## Ly6C-high CD11b-high versus CD11b-low osteoclast precursors from the bone marrow of uninflamed mice (1 to 188 of 377)

Two monocyte subsets were sorted from healthy mouse bone marrow that differ in surface levels of CD11b (integrin alpha-M). The CD11b-high cells are considered more mature and are the precursors that respond to inflammation. The CD11b-low cells are more progenitor-like and proliferative.

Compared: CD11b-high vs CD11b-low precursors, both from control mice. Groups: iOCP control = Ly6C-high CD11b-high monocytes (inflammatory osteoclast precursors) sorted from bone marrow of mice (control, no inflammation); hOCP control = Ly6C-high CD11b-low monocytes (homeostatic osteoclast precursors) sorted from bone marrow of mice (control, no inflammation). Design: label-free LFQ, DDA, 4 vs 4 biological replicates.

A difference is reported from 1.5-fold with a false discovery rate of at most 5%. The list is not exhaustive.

Of 3962 proteins compared, 171 were higher and 206 lower in “iOCP control” than in “hOCP control”.

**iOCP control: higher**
* Apoe: 12×, 4/4 agree, q=3e-06
* Fgr: 11×, 4/4 agree, q=0.0008
* S100a9: 6.8×, 4/4 agree, q=3e-08
* Slfn1: 6.3×, 4/4 agree, q=2e-06
* S100a8: 5.3×, 4/4 agree, q=2e-05
* Slfn5: 5×, 4/4 agree, q=9e-06
* Plbd1: 3.8×, 4/4 agree, q=4e-06
* Lrp1: 3.6×, 4/4 agree, q=2e-06
* Ifi205a: 3.4×, 4/4 agree, q=0.005
* Itgam: 3.3×, 4/4 agree, q=2e-06
* Arhgef37: 3.1×, 4/4 agree, q=2e-06
* Padi4: 3×, 4/4 agree, q=3e-05
* Ampd3: 2.9×, 4/4 agree, q=0.0001
* Lgals3bp: 2.7×, 4/4 agree, q=3e-06
* Fyb1: 2.7×, 4/4 agree, q=2e-06
* Ifi207: 2.7×, 4/4 agree, q=2e-06
* Rras: 2.7×, 4/4 agree, q=8e-07
* Cd177: 2.6×, 4/4 agree, q=1e-05
* Gsn: 2.5×, 4/4 agree, q=4e-07
* Ms4a4c: 2.5×, 4/4 agree, q=2e-06
* Isg15: 2.4×, 4/4 agree, q=0.0004
* Niban1: 2.4×, 4/4 agree, q=2e-06
* Camk1d: 2.4×, 4/4 agree, q=1e-05
* Mcemp1: 2.3×, 4/4 agree, q=1e-05
* Plekho2: 2.3×, 4/4 agree, q=4e-06
* Tmsb4x: 2.3×, 4/4 agree, q=0.001
* Msr1: 2.3×, 4/4 agree, q=0.0003
* Dhx58: 2.2×, 4/4 agree, q=0.0004
* Actb: 2.2×, 4/4 agree, q=0.0003
* S100a6: 2.2×, 4/4 agree, q=9e-06
* Cx3cr1: 2.2×, 3/3 agree, q=0.006
* Itgb2: 2.1×, 4/4 agree, q=2e-06
* Cyria: 2.1×, 3/3 agree, q=0.002
* Ifi204: 2.1×, 4/4 agree, q=4e-06
* S100a4: 2.1×, 4/4 agree, q=4e-06
* Cyba: 2×, 4/4 agree, q=1e-05
* Calm3/Calm2/Calm1/…: 2×, 4/4 agree, q=0.02
* Tmem109: 2×, 4/4 agree, q=0.02
* Cybb: 2×, 4/4 agree, q=4e-06
* Samhd1: 2×, 4/4 agree, q=8e-07
* Rap1gap2: 2×, 4/4 agree, q=7e-05
* Ighg1: 2×, 3/3 agree, q=0.03
* Tmsb10: 2×, 4/4 agree, q=0.007
* Clec7a: 1.9×, 4/4 agree, q=0.0001
* Fgd3: 1.9×, 4/4 agree, q=7e-06
* Lsp1: 1.9×, 4/4 agree, q=2e-06
* Ctss: 1.9×, 4/4 agree, q=2e-06
* Ptprj: 1.9×, 4/4 agree, q=2e-05
* Ccl6: 1.9×, 4/4 agree, q=0.02
* Ptma: 1.9×, 4/4 agree, q=0.03
* Sirpa: 1.9×, 4/4 agree, q=2e-05
* Anxa4: 1.9×, 4/4 agree, q=2e-05
* Evi2b: 1.9×, 4/4 agree, q=7e-05
* Capns1: 1.9×, 4/4 agree, q=5e-06
* Abca9: 1.9×, 4/4 agree, q=0.0003
* Ptpro: 1.9×, 4/4 agree, q=8e-06
* Cd84: 1.9×, 4/4 agree, q=0.0007
* Ifih1: 1.8×, 4/4 agree, q=0.008
* Atox1: 1.8×, 4/4 agree, q=0.001
* Ptprc: 1.8×, 4/4 agree, q=2e-06
* Stk24: 1.8×, 4/4 agree, q=0.0002
* Actn1: 1.8×, 2/2 agree, q=0.01
* Lyz2/Lyz1: 1.8×, 4/4 agree, q=8e-06
* Gda: 1.8×, 4/4 agree, q=3e-05
* Fcho2: 1.8×, 4/4 agree, q=2e-05
* Ifi211: 1.8×, 4/4 agree, q=1e-05
* Myadm: 1.8×, 4/4 agree, q=3e-05
* Plek: 1.8×, 4/4 agree, q=5e-05
* Aldh3b1: 1.8×, 4/4 agree, q=2e-06
* Mycbp2: 1.8×, 4/4 agree, q=0.0003
* Prdx5: 1.8×, 4/4 agree, q=9e-06
* Pgap1: 1.8×, 4/4 agree, q=0.01
* Gnpda1: 1.8×, 4/4 agree, q=3e-05
* Gas7: 1.8×, 4/4 agree, q=7e-05
* Stam: 1.7×, 2/2 agree, q=0.004
* Pid1: 1.7×, 4/4 agree, q=0.002
* Stk10: 1.7×, 4/4 agree, q=2e-06

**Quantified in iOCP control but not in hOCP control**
* Oas3: 4/4 replicates
* Zbp1: 4/4 replicates
* Acp5: 4/4 replicates
* Adgre1: 4/4 replicates

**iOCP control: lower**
* Tk1: 8.3×, 4/4 agree, q=8e-07
* Mtnd5: 5×, 2/2 agree, q=0.005
* Tfrc: 4.4×, 4/4 agree, q=4e-05
* Plk1: 3.3×, 3/3 agree, q=5e-06
* Uhrf1: 3.1×, 4/4 agree, q=2e-06
* Gnl3: 3.1×, 3/3 agree, q=0.004
* Smad4: 3×, 4/4 agree, q=0.001
* Rbl1: 3×, 3/3 agree, q=0.0003
* Racgap1: 3×, 3/3 agree, q=3e-06
* Tpx2: 2.9×, 4/4 agree, q=0.0005
* Timeless: 2.9×, 4/4 agree, q=1e-05
* Cdan1: 2.9×, 4/4 agree, q=0.0006
* Dut: 2.9×, 4/4 agree, q=4e-07
* Wdr75: 2.9×, 4/4 agree, q=0.0006
* Trappc6b: 2.8×, 4/4 agree, q=0.009
* Pclaf: 2.8×, 4/4 agree, q=0.0003
* Topbp1: 2.7×, 3/3 agree, q=8e-06
* Eya3: 2.7×, 4/4 agree, q=0.006
* Map3k4: 2.6×, 3/3 agree, q=0.004
* Fanci: 2.6×, 4/4 agree, q=0.0006
* Kif22: 2.5×, 4/4 agree, q=0.002
* Ddx27: 2.4×, 4/4 agree, q=6e-05
* Dicer1: 2.4×, 2/2 agree, q=0.002
* Rrm2: 2.4×, 4/4 agree, q=8e-06
* Arid1b: 2.4×, 2/2 agree, q=0.01
* Ttk: 2.4×, 4/4 agree, q=0.0001
* Fnta: 2.3×, 4/4 agree, q=0.008
* Pole: 2.3×, 4/4 agree, q=0.0002
* Kif15: 2.3×, 4/4 agree, q=2e-06
* Pask: 2.3×, 2/2 agree, q=0.005
* Atad2: 2.2×, 4/4 agree, q=2e-05
* Kcmf1: 2.2×, 4/4 agree, q=0.01
* Hells: 2.2×, 4/4 agree, q=1e-05
* Dph2: 2.2×, 2/2 agree, q=0.02
* Polr2h: 2.1×, 4/4 agree, q=0.01
* Ndc80: 2.1×, 3/3 agree, q=0.001
* Tipin: 2.1×, 3/3 agree, q=0.0005
* Morf4l1: 2.1×, 3/3 agree, q=0.001
* Pbk: 2.1×, 4/4 agree, q=0.0003
* Tarbp1: 2.1×, 3/3 agree, q=2e-05
* Mkln1: 2.1×, 4/4 agree, q=0.003
* Fadd: 2.1×, 4/4 agree, q=0.006
* Fundc1: 2.1×, 4/4 agree, q=0.004
* Btf3: 2.1×, 4/4 agree, q=1e-05
* Acer3: 2.1×, 3/3 agree, q=0.05
* Kif11: 2.1×, 4/4 agree, q=3e-05
* Bysl: 2.1×, 4/4 agree, q=0.01
* Chaf1a: 2.1×, 4/4 agree, q=7e-05
* E2f2: 2×, 2/2 agree, q=0.02
* Cog7: 2×, 4/4 agree, q=0.006
* Utp3: 2×, 4/4 agree, q=2e-05
* Rexo2: 2×, 4/4 agree, q=0.0004
* Cluh: 2×, 4/4 agree, q=2e-05
* Tmx2: 2×, 4/4 agree, q=0.001
* Asf1b: 2×, 4/4 agree, q=9e-06
* Osbpl1a: 2×, 4/4 agree, q=0.0006
* Ddx11: 1.9×, 2/2 agree, q=0.02
* Ipo4: 1.9×, 4/4 agree, q=0.0001
* Med24: 1.9×, 4/4 agree, q=0.01
* Kif2c: 1.9×, 4/4 agree, q=2e-05
* Cdca8: 1.9×, 4/4 agree, q=1e-05
* Med14: 1.9×, 4/4 agree, q=0.004
* Nsd2: 1.9×, 4/4 agree, q=0.005
* Bms1: 1.9×, 4/4 agree, q=0.001
* Trmt2a: 1.9×, 4/4 agree, q=0.0003
* Kpna2: 1.9×, 4/4 agree, q=2e-05
* Ddx24: 1.9×, 3/3 agree, q=0.02
* Nt5dc2: 1.8×, 3/3 agree, q=0.02
* Msl3: 1.8×, 4/4 agree, q=0.006
* Rpl36: 1.8×, 4/4 agree, q=0.005
* Irf8: 1.8×, 4/4 agree, q=1e-05
* Top2a: 1.8×, 4/4 agree, q=8e-07
* Ybx3: 1.8×, 4/4 agree, q=3e-05
* Cdk6: 1.8×, 4/4 agree, q=4e-05
* Uap1: 1.8×, 4/4 agree, q=0.004
* Dnajc17: 1.8×, 3/3 agree, q=0.05
* Incenp: 1.8×, 4/4 agree, q=0.002

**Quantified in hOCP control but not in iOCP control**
* Itga6: 4/4 replicates
* Mrps18c: 4/4 replicates
* Mis18a: 4/4 replicates
* Tigar: 4/4 replicates
* Fam111a: 4/4 replicates
* Knstrn: 4/4 replicates
* Kif23: 4/4 replicates
* Fbxo28: 4/4 replicates
* Idi1: 4/4 replicates
* Chaf1b: 4/4 replicates
* Churc1: 4/4 replicates
* Iqgap3: 4/4 replicates
* Nbn: 4/4 replicates
* Ccdc25: 4/4 replicates
* Tex30: 4/4 replicates
* Nt5c3b: 4/4 replicates
* Parn: 4/4 replicates
* Prc1: 4/4 replicates
* Men1: 4/4 replicates
* Cdca7: 4/4 replicates
* Melk: 4/4 replicates
* Kif18b: 4/4 replicates
* Phf10: 4/4 replicates
* Bnip2: 4/4 replicates
* Sgf29: 4/4 replicates
* Chmp7: 4/4 replicates
* Deptor: 4/4 replicates
* Pcgf5: 4/4 replicates
* Dnmt3a: 4/4 replicates
* Ogfod1: 4/4 replicates

CD11b-high cells have more integrin alpha-M, S100-A8/A9 and CD177, and several interferon-induced proteins (ISG15, IFI205A, IFI207, RIG-I, with OAS3 and ZBP1 detected only in this subset). They have less of many cell-cycle and DNA replication proteins, including thymidine kinase, PLK1, RRM2, TTK and DNA polymerase epsilon, in line with lower proliferation. TRAP (Acp5) and F4/80 (Adgre1) were detected only in the CD11b-high cells.